# Sus scrofa N-ribosyldihydronicotinamide:quinone reductase 2 (NQO2)

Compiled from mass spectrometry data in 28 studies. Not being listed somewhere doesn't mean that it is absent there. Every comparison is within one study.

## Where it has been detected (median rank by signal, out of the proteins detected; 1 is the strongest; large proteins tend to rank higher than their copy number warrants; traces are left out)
  artery [no. 170 of 2100 (1 study)]
  liver [no. 270 of 3700 (2 studies, 240 to 300)]
  stomach pylorus [no. 310 of 3000 (1 study)]
  cerebral cortex [no. 380 of 4600 (1 study)]
  duodenum [no. 470 of 3500 (1 study)]
  caudate nucleus [no. 580 of 5100 (1 study)]
  lung [no. 630 of 4600 (1 study)]
  fermented sausage (Sus scrofa with Lactococcus lactis) [no. 590 of 1900 (1 study)]
  kidney [no. 800 of 3300 (1 study)]
  longissimus dorsi muscle [no. 1000 of 5100 (1 study)]
  lung lower lobe [no. 820 of 3200 (1 study)]
  jejunum [no. 880 of 3500 (1 study)]
  lung upper lobe [no. 860 of 2900 (1 study)]
  sperm [no. 680 of 1700 (1 study)]
  oocytes [no. 700 of 1700 (1 study)]
  ileum [no. 970 of 3300 (1 study)]
  lung [no. 1200 of 4200 (2 studies, 680 to 1700)]
  heart left ventricle [no. 1100 of 3500 (1 study)]
  sperm [no. 720 of 1500 (2 studies, 500 to 940)]
  left atrium [no. 1300 of 5200 (1 study)]
  heart [no. 910 of 2400 (1 study)]
  endometrium [no. 1500 of 5100 (1 study)]
  right atrium [no. 1500 of 5200 (1 study)]
  left ventricle [no. 1500 of 5000 (1 study)]
  pituitary gland [no. 1800 of 6400 (1 study)]
  airway leukocytes [no. 1200 of 2400 (1 study)]
  right ventricle [no. 1800 of 5000 (1 study)]
  anterior pituitary cells [no. 2300 of 6400 (1 study)]
  stomach fundus [no. 1500 of 2400 (1 study)]
  skeletal muscle [no. 1700 of 3000 (1 study)]
  pancreas [no. 2600 of 6500 (2 studies, 2300 to 2900)]
  pancreatic ductal organoids [no. 3300 of 8300 (1 study)]

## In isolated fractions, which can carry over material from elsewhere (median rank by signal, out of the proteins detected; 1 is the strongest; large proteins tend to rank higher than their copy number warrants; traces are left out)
  artery, decellularized extracellular matrix [no. 190 of 2400 (1 study)]
  kidney, cytosol [no. 240 of 1600 (1 study)]
  liver, cytosol [no. 230 of 1300 (1 study)]
  seminal plasma, extracellular vesicles [no. 370 of 1700 (1 study)]
  liver, microsomes [no. 520 of 1800 (1 study)]